== Mapk8ip1 (C-Jun-amino-terminal kinase-interacting protein 1), Mus musculus [Q9WVI9] ==

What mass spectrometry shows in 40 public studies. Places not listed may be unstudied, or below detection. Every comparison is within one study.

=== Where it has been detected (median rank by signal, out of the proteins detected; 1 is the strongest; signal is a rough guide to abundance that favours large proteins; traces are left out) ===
cerebral cortex: #2400 of 7100 (4 studies, 1500 to 4400)
cerebellum: #2700 of 6300 (2 studies, 1800 to 3500)
hippocampus: #2800 of 6700 (8 studies, middle half 1500 to 4300)
primary neurons: #3800 of 9200 (1 study)
thalamus: #3800 of 8800 (1 study)
striatum: #3700 of 7200 (4 studies, 2900 to 4700)
retina: #4000 of 7700 (1 study)
cortical neurons (Mus musculus with West Nile virus): #3200 of 4800 (1 study)
cultured hippocampal neurons: #3100 of 4400 (1 study)
cortical neurons: #3800 of 6500 (4 studies, 2900 to 4100)
hippocampal neurons: #4000 of 7300 (2 studies, 3600 to 4500)
brain: #4200 of 7500 (10 studies, middle half 3700 to 4700)
hypothalamus: #4200 of 6600 (2 studies, 3900 to 4500)
MIN6 cells: #5800 of 8300 (1 study)

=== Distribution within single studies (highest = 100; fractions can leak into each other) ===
brain 100, kidney 25, liver 24

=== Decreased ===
4 weeks vs 1 week of age, in brain of C57BL/6J mice: 1.5-fold (n=9)
14-week-old vs 4-week-old females, in sciatic nerve of C57BL/6J mice: 1.8-fold (n=3)

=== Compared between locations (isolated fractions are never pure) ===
kidney vs brain, in Mus musculus: 4.1-fold lower (n=2)
liver vs brain, in Mus musculus: 4.3-fold lower (n=2)
nucleus vs cytosol, in mouse neural stem cells: 1.9-fold lower (n=4)

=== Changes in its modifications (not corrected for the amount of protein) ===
Y152 phosphorylation (Q9WVI9): 450 mOsm/l medium vs 350 mOsm/l control, both at 37 °C, in quiescent primary lung fibroblasts from mice, grown to confluence in culture: 2.1-fold lower (n=2)